# CHLI (Magnesium-chelatase subunit ChlI, chloroplastic), Glycine max

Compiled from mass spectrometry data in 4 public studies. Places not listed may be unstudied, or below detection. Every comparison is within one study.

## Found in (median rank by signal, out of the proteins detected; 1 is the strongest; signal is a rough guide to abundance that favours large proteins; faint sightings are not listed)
- leaf — rank 320 of 1800 (4 studies, 270 to 460)
- leaf (Glycine max with Tetranychus urticae) — rank 280 of 840 (1 study)

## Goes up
- low phosphate vs high phosphate, in first trifoliate leaves of soybean (Williams 82) seedlings grown hydroponically: 1.6x (n=3)